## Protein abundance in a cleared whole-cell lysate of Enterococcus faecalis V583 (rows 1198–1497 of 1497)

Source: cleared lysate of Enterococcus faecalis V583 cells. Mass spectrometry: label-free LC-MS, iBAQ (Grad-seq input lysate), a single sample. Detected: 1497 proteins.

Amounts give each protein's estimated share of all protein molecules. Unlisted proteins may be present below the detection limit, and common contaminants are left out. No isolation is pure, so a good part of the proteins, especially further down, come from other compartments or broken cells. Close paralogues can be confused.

rank	gene	name	abundance (ppm)
1198	EF_2983	Glutamyl-tRNA(Gln) amidotransferase, A subunit, putative	12
1199	EF_0905	Pentapeptide repeat family protein	12
1200	nrdG	Anaerobic ribonucleoside-triphosphate reductase-activating protein	12
1201	EF_0737	Amidase, putative	11
1202	EF_3183	Cell wall surface anchor family protein, putative	11
1203	pepT-2	Peptidase T	11
1204	EF_1025	CBS domain protein	11
1205	lgt	Phosphatidylglycerol--prolipoprotein diacylglyceryl transferase	11
1206	EF_1305	Oxygen-independent coproporphyrinogen-III oxidase-like protein	11
1207	rpoN	RNA polymerase sigma-54 factor	11
1208	radA	DNA repair protein RadA	11
1209	EF_1166	YitT family protein	11
1210	EF_0635	Amino acid permease family protein	11
1211	EF_2758	ABC transporter, ATP-binding protein	11
1212	EF_3266	Ham1 family protein, putative	11
1213	repE	RepE protein	11
1214	nuc-2	Thermonuclease	11
1215	pip	Phage infection protein	11
1216	EF_3262	Transcriptional regulator, PemK family	11
1217	EF_0539	Phosphosugar-binding transcriptional regulator, RpiR family	11
1218	EF_1493	V-type ATP synthase subunit I	11
1219	aroD	3-dehydroquinate dehydratase	11
1220	EF_1157	Peptidase, M20/M25/M40 family	10
1221	EF_0796	Type 2 phosphatidic acid phosphatase family protein	10
1222	EF_3303	Oleate hydratase	10
1223	rnmV	Ribonuclease M5	10
1224	EF_0669	Polysaccharide biosynthesis family protein	10
1225	EF_1505	Serine aminopeptidase S33 domain-containing protein	10
1226	EF_0805	Amino acid ABC transporter, ATP-binding protein	10
1227	mgtE	Magnesium transporter MgtE	9.9
1228	EF_1969	Phosphomethylpyrimidine kinase, putative	9.8
1229	EF_0097	Regulatory protein pfoR, putative	9.8
1230	EF_1010	Sigma-54 interaction domain protein	9.8
1231	galR	Galactose operon repressor galR	9.7
1232	EF_3004	Sulfate transporter family/STAS domain protein	9.7
1233	EF_1683	Lipase/Acylhydrolase, putative	9.7
1234	EF_0785	Drug resistance transporter, EmrB/QacA family protein	9.7
1235	EF_3003	Lipoprotein, putative	9.6
1236	EF_1259	Hydrolase, haloacid dehalogenase-like family	9.5
1237	traC-2	TraC protein	9.5
1238	EF_2786	DUF488 domain-containing protein	9.4
1239	EF_2508	Transcriptional regulator, Cro/CI family	9.4
1240	EF_1285	Major tail protein	9.4
1241	EF_0942	ABC transporter, ATP-binding/permease protein	9.3
1242	EF_1366	DUF218 domain-containing protein	9.3
1243	prmC	Release factor glutamine methyltransferase	9.3
1244	EF_0677	Phosphoglucomutase/phosphomannomutase family protein	9.3
1245	EF_2947	Conserved domain protein	9.3
1246	EF_2208	Phenazine biosynthesis protein PhzF family	9.3
1247	EF_0180	ABC transporter, permease protein	9.2
1248	EF_3191	Lipase, putative	9.2
1249	EF_0941	ABC transporter, ATP-binding/permease protein	9.1
1250	aadK	Aminoglycoside 6-adenylyltransferase	9.1
1251	EF_0550	Xylose repressor, putative	9
1252	EF_1863	Histidine kinase	8.9
1253	EF_1595	MutT/nudix family protein	8.8
1254	EF_1864	DNA-binding response regulator	8.8
1255	EF_2929	Membrane protein, putative	8.7
1256	sbcC	Exonuclease SbcC	8.6
1257	EF_2052	Cell division protein, FtsK/SpoIIIE family	8.6
1258	EF_2478	TFIIB-type zinc ribbon-containing protein	8.5
1259	EF_0674	Glycine betaine/carnitine/choline ABC transporter, ATP-binding protein	8.4
1260	EF_3254	1,4-dihydroxy-2-naphthoate octaprenyltransferase, putative	8.4
1261	vicK	Sensory box histidine kinase VicK	8.4
1262	EF_2649	Spermidine/putrescine ABC transporter, spermidine/putrescine-binding protein	8.4
1263	EF_2941	Uncharacterized protein	8.3
1264	EF_2485	Transport permease protein	8.3
1265	EF_0305	Conserved domain protein	8.3
1266	EF_3175	Rrf2 family protein	8.3
1267	kup	Probable potassium transport system protein Kup	8.2
1268	EF_3082	Iron compound ABC transporter, substrate-binding protein	8.2
1269	dinG	ATP-dependent helicase DinG homolog	8.2
1270	EF_0659	Phage SPO1 DNA polymerase-related protein, putative	8.1
1271	EF_2473	Ribosomal-protein-alanine acetyltransferase	8.1
1272	EF_1516	PTS system, IIABC components	8
1273	EF_1757	Phosphate transport system permease protein PstA	8
1274	rnhC	Ribonuclease HIII	8
1275	EF_2178	Membrane protein, putative	8
1276	EF_2065	DUF1033 family protein	8
1277	EF_2207	DNA-binding protein, Fis family	7.9
1278	EF_2056	1,4-dihydroxy-2-naphthoate octaprenyltransferase, putative	7.9
1279	EF_0419	DUF4811 domain-containing protein	7.9
1280	EF_2540	DUF961 domain-containing protein	7.9
1281	EF_2164	Membrane protein, putative	7.8
1282	EF_2916	Hydrolase, haloacid dehalogenase-like family	7.7
1283	EF_0797	Conserved domain protein	7.6
1284	EF_0875	Copper-translocating P-type ATPase	7.6
1285	EF_1708	Glycoside hydrolase family 125 protein	7.5
1286	pgmB	Beta-phosphoglucomutase	7.4
1287	EF_2096	Tail protein	7.4
1288	EF_0644	Transcriptional regulator, LysR family	7.4
1289	EF_1073	AAA family ATPase	7.4
1290	EF_1771	YigZ family protein	7.4
1291	EF_0426	Gluconate 5-dehydrogenase, putative	7.3
1292	recG	ATP-dependent DNA helicase RecG	7.2
1293	EF_0600	Transcriptional regulator, TetR family	7.2
1294	EF_0957	Glycosyl hydrolase, family 65	7.1
1295	EF_2641	Glycine betaine/L-proline ABC transporter, ATP-binding subunit	7.1
1296	EF_0954	Sugar-binding transcriptional regulator, LacI family	7.1
1297	EF_1932	Oxidoreductase, pyridine nucleotide-disulfide family	7
1298	EF_0286	Fibronectin-binding protein, putative	7
1299	EF_2891	Glycosyl transferase, group 1 family protein	6.9
1300	EF_1702	Uncharacterized protein	6.9
1301	EF_1029	Shikimate kinase	6.8
1302	EF_0052	Uncharacterized protein	6.8
1303	EF_1156	Transcriptional regulator, GntR family	6.7
1304	EF_1242	Transcriptional regulator, GntR family	6.7
1305	EF_2602	AI-2E family transporter	6.7
1306	EF_0032	Membrane protein, putative	6.7
1307	cpfC	Coproporphyrin III ferrochelatase	6.6
1308	EF_3049	Phosphosugar-binding transcriptional regulator, RpiR family, putative	6.6
1309	EF_1772	Thoeris anti-defense 2-like domain-containing protein	6.5
1310	EF_1709	Sugar-binding transcriptional regulator, GntR family	6.5
1311	lacR	Lactose phosphotransferase system repressor LacR	6.5
1312	EF_1348	Glucan 1,6-alpha-glucosidase, putative	6.4
1313	EF_1197	Metallo-beta-lactamase YycJ	6.3
1314	EF_1675	ABC transporter, ATP-binding protein	6.3
1315	EF_3328	Transcriptional regulator, GntR family	6.2
1316	EF_2479	TPM domain-containing protein	6.2
1317	EF_2146	Membrane protein, putative	6.2
1318	recQ-2	ATP-dependent DNA helicase RecQ	6.1
1319	EF_0895	Glycerol dehydrogenase, putative	6.1
1320	EF_0111	Oxidoreductase, zinc-binding	6.1
1321	EF_2020	Uncharacterized protein	6
1322	EF_0274	Alpha/beta hydrolase fold-5 domain-containing protein	6
1323	EF_0236	Peptidase, M20/M25/M40 family	6
1324	EF_3133	ASCH domain-containing protein	6
1325	rbsK	Ribokinase	6
1326	EF_1975	Ribosomal RNA small subunit methyltransferase E	5.9
1327	mutY	A/G-specific adenine glycosylase	5.9
1328	EF_1608	Cardiolipin synthase	5.8
1329	EF_3073	Signal peptidase I	5.8
1330	fni	Isopentenyl-diphosphate delta-isomerase	5.7
1331	EF_0261	Septum formation initiator family protein	5.5
1332	EF_0345	Conserved domain protein	5.5
1333	EF_0657	Transcriptional regulator, DeoR family	5.5
1334	EF_2179	YkoY family integral membrane protein	5.5
1335	EF_1347	Glycosyl hydrolase, family 13	5.5
1336	galT	Galactose-1-phosphate uridylyltransferase	5.4
1337	vanSB	Sensor protein VanSB	5.4
1338	EF_1414	Uncharacterized protein	5.4
1339	EF_C0002	IS1216, transposase	5.3
1340	priA	Primosomal protein N	5.3
1341	fsrA	Response regulator	5.2
1342	EF_2757	Iron export ABC transporter permease subunit FetB	5.2
1343	EF_0172	Sugar-binding transcriptional regulator, LacI family	5.2
1344	EF_1164	HD domain protein	5.2
1345	EF_1001	S4 domain protein	5.1
1346	EF_1036	Nucleoside diphosphate kinase	5.1
1347	EF_2145	Site-specific recombinase, phage integrase family	5.1
1348	EF_0889	Diguanylate cyclase	5.1
1349	EF_0458	Phosphosugar-binding transcriptional regulator, putative	5.1
1350	EF_1669	Glyoxylase family protein	5.1
1351	EF_3018	Conserved domain protein	5.1
1352	add	Adenosine deaminase	5.1
1353	EF_2049	ABC transporter, permease protein, putative	5
1354	EF_2653	Transcriptional regulator, Cro/CI family	5
1355	EF_1119	Amino acid ABC transporter, amino acid-binding protein	5
1356	EF_0414	Oxidoreductase, DadA family	5
1357	cydB	Cytochrome d ubiquinol oxidase, subunit II	4.9
1358	rexB	ATP-dependent helicase/deoxyribonuclease subunit B	4.9
1359	EF_0882	Replication initiation and membrane attachment protein DnaB, putative	4.8
1360	EF_0927	Sensor histidine kinase	4.8
1361	EF_2789	DUF910 family protein	4.7
1362	EF_3248	WxL domain-containing protein	4.7
1363	EF_2593	ABC transporter, ATP-binding/permease protein	4.7
1364	EF_0682	DNA repair exonuclease family protein	4.6
1365	cobB	NAD-dependent protein deacetylase	4.6
1366	EF_3242	Abortive phage resistance protein, putative	4.6
1367	EF_A0067	PTS system, IIABC components	4.5
1368	brnQ	Branched-chain amino acid transport system carrier protein	4.5
1369	EF_1679	Carboxyl-terminal protease	4.4
1370	EF_2592	ABC transporter, ATP-binding/permease protein	4.4
1371	EF_2702	Uncharacterized protein	4.4
1372	recO	DNA repair protein RecO	4.3
1373	EF_3329	DNA-binding response regulator	4.3
1374	EF_0298	Copper-translocating P-type ATPase	4.3
1375	tadA	tRNA-specific adenosine deaminase	4.2
1376	EF_A0073	Site-specific recombinase, resolvase family	4.1
1377	EF_1255	ABC transporter, ATP-binding protein	4.1
1378	EF_2913	Uncharacterized protein	4.1
1379	thiD	Phosphomethylpyrimidine kinase	4.1
1380	galM	Aldose 1-epimerase	4.1
1381	pyrDB	Dihydroorotate dehydrogenase B (NAD(+)), catalytic subunit	4
1382	EF_0293	Phosphosugar-binding transcriptional regulator, putative	4
1383	EF_0944	Extracellular protein, putative	4
1384	EF_2377	Amino acid permease family protein	4
1385	EF_0115	Endoribonuclease L-PSP, putative	3.9
1386	EF_3278	PucR family transcriptional regulator	3.9
1387	EF_0338	Scaffold protein	3.9
1388	pyrK	Dihydroorotate dehydrogenase B (NAD(+)), electron transfer subunit	3.8
1389	EF_0960	Endonuclease/exonuclease/phosphatase family protein	3.8
1390	EF_1554	UPF0302 protein EF_1554	3.8
1391	EF_1720	Uracil permease	3.8
1392	EF_0188	Iron compound ABC transporter, substrate-binding protein	3.8
1393	xerD	Tyrosine recombinase XerD	3.8
1394	EF_3220	Uncharacterized protein	3.7
1395	EF_0399	DUF969 domain-containing protein	3.7
1396	EF_2795	LysM domain lipoprotein	3.7
1397	EF_0377	Ankyrin repeat family protein	3.6
1398	EF_1979	ATPase, AAA family	3.6
1399	EF_3002	Transcriptional regulator, MarR family	3.6
1400	kdpC	Potassium-transporting ATPase KdpC subunit	3.5
1401	EF_0571	DNA-binding response regulator	3.5
1402	scpA	Segregation and condensation protein A	3.5
1403	EF_1352	Magnesium-translocating P-type ATPase	3.5
1404	EF_1826	Alcohol dehydrogenase, zinc-containing	3.5
1405	EF_B0055	Lipoprotein, putative	3.5
1406	EF_1609	UPF0316 protein EF_1609	3.4
1407	EF_2940	Uncharacterized protein	3.4
1408	EF_3301	DUF3114 domain-containing protein	3.3
1409	mprF	Phosphatidylglycerol lysyltransferase	3.3
1410	EF_0011	DHH family protein	3.3
1411	EF_1966	YitT family protein	3.2
1412	EF_1417	Site-specific recombinase, phage integrase family	3.2
1413	EF_B0047	Membrane protein, putative	3.1
1414	EF_0704	Lipoprotein, putative	3.1
1415	EF_2385	Uncharacterized protein	3.1
1416	EF_2348	Helicase HerA central domain-containing protein	3
1417	EF_2399	Acetyltransferase, GNAT family	3
1418	lytT	Sensory transduction protein LytT	2.9
1419	EF_0056	ABC transporter, ATP-binding protein	2.9
1420	EF_3206	Adhesion lipoprotein	2.9
1421	EF_2166	Membrane protein, putative	2.8
1422	EF_1707	Glycosyl hydrolase, family 38	2.8
1423	uvrC	UvrABC system protein C	2.8
1424	EF_0751	WxL domain-containing protein	2.8
1425	EF_2282	Conserved domain protein	2.8
1426	P15559ups	NAD(P)H dehydrogenase [quinone] 1 (Chain 2-274)	2.8
1427	EF_1610	Conserved domain protein	2.8
1428	EF_3235	Gluconate kinase, putative	2.7
1429	EF_0109	ThiJ/PfpI family protein	2.7
1430	EF_3090	Isochorismatase family protein	2.7
1431	EF_1965	Transcriptional regulator, SorC family	2.6
1432	EF_3054	Lipoprotein, putative	2.6
1433	EF_1326	Transcriptional regulator, TetR family	2.6
1434	EF_1623	Microcompartment protein	2.6
1435	EF_0554	PTS system, IIB component	2.6
1436	EF_2163	Glycerophosphoryl diester phosphodiesterase, putative	2.6
1437	P01008ups	Antithrombin-III (Chain 33-464)	2.4
1438	EF_3079	Acetyltransferase, GNAT family	2.4
1439	EF_2912	Sensor histidine kinase	2.3
1440	EF_1210	Transcriptional regulatory protein	2.3
1441	EF_1196	Regulatory protein YycH-like domain-containing protein	2.2
1442	EF_0783	Acyltransferase, putative	2.2
1443	EF_1101	Methyltransferase domain-containing protein	2.2
1444	kduI1	4-deoxy-L-threo-5-hexosulose-uronate ketol-isomerase 1	2.2
1445	lacD2	Tagatose 1,6-diphosphate aldolase 2	2.1
1446	recD2	ATP-dependent RecD-like DNA helicase	2
1447	EF_0804	Amino acid ABC transporter, amino acid-binding protein	2
1448	EF_2435	PTS system, IIBC components	2
1449	EF_1704	Sensory box histidine kinase	2
1450	asa1	Aggregation substance	2
1451	EF_1400	Cadmium-translocating P-type ATPase	2
1452	EF_1867	Permease, putative	2
1453	EF_0063	Pheromone binding protein, putative	2
1454	EF_0986	Cation transporter	2
1455	EF_0795	Radical SAM core domain-containing protein	1.9
1456	EF_0683	YhaN AAA domain-containing protein	1.9
1457	EF_2594	Transcriptional regulator, TetR family	1.9
1458	EF_2642	Glycine betaine/L-proline ABC transporter, glycine betaine/L-proline-binding/permease protein	1.9
1459	EF_3109	Peptide ABC transporter, ATP-binding protein	1.8
1460	EF_0101	Hydrolase, alpha/beta hydrolase fold family	1.8
1461	EF_0924	PhnB-like domain-containing protein	1.8
1462	EF_2218	DNA-binding response regulator, AraC family	1.7
1463	EF_1430	Rad50/SbcC-type AAA domain-containing protein	1.7
1464	EF_2680	ABC transporter, ATP-binding/permease protein	1.6
1465	EF_0407	Transcriptional regulator, putative	1.6
1466	EF_1820	Histidine kinase, putative	1.5
1467	kdpB	Potassium-transporting ATPase ATP-binding subunit	1.5
1468	galE-1	UDP-glucose 4-epimerase	1.4
1469	EF_2225	Transcriptional regulator, MerR family	1.4
1470	prgA	Surface exclusion protein PrgA	1.4
1471	EF_0271	Glycosyl hydrolase, family 1	1.4
1472	EF_1574	Na+/H+ antiporter, putaive	1.3
1473	EF_1030	Endonuclease/exonuclease/phosphatase family protein	1.3
1474	EF_2043	Site-specific recombinase, phage integrase family	1.2
1475	EF_1321	Permease domain protein	1.2
1476	EF_0420	Drug resistance transporter, EmrB/QacA family protein	1.2
1477	EF_3034	Transcriptional regulator, GntR family	1.1
1478	EF_0689	Membrane protein, putative	1.1
1479	EF_1268	Cation-transporting ATPase, E1-E2 family	1.1
1480	EF_0972	DNA repair exonuclease family protein	1.1
1481	EF_2505	Cell wall surface anchor family protein	1
1482	recQ-1	ATP-dependent DNA helicase RecQ	1
1483	EF_1186	Ser/Thr protein phosphatase family protein	1
1484	EF_1240	Sugar-binding transcriptional regulator, LacI family	1
1485	EF_2720	ABC transporter, ATP-binding protein	0.96
1486	EF_2646	Glycerate kinase, putative	0.93
1487	EF_0813	Beta-galactosidase	0.92
1488	EF_0852	M protein repeat protein	0.89
1489	EF_2132	RecT protein, putative	0.86
1490	EF_1904	Glycerophosphoryl diester phosphodiesterase family protein	0.85
1491	EF_1261	Sensor histidine kinase	0.82
1492	EF_0830	Uncharacterized protein	0.79
1493	EF_0300	Membrane protein, putative	0.63
1494	EF_0071	Lipoprotein, putative	0.63
1495	cylM	CylM protein	0.59
1496	sea1	Surface exclusion protein Sea1	0.55
1497	drrC	Daunorubicin resistance protein	0.47